**Mus musculus Hnf4g (Hepatocyte nuclear factor 4-gamma)**

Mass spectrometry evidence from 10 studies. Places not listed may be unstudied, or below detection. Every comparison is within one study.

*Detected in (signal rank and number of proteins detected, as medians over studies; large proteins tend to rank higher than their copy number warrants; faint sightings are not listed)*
small intestine epithelium: rank 2100 of 4200 (2 studies, 1900 to 2400)
small intestine: rank 2800 of 6000 (2 studies, 2400 to 3200)
jejunum: rank 2700 of 5400 (3 studies, 2400 to 2900)
intestine: rank 3600 of 8000 (1 study)
intestinal organoids: rank 3200 of 5300 (2 studies)

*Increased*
wild-type Citrobacter rodentium infection vs uninfected [intestinal epithelial cells isolated from the colon of mice]: 1.4× (n=2)
differentiated enterocyte-like state (Wnt inhibition with IWP-2) vs crypt-like state (Wnt stimulation with CHIR99021) [mini-gut organoids grown from mouse Lgr5+ intestinal stem cells in Matrigel]: 6× (n=3)
differentiated (Wnt inhibition, IWP-2) vs crypt-like (Wnt stimulation, CHIR99021) [mini-gut organoids grown in Matrigel from mouse Lgr5+ intestinal stem cells]: 6.2× (n=3)

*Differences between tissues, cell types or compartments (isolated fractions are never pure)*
Lgr5-high cells vs Lgr5-low cells [Mus musculus]: 1.7× lower (n=12)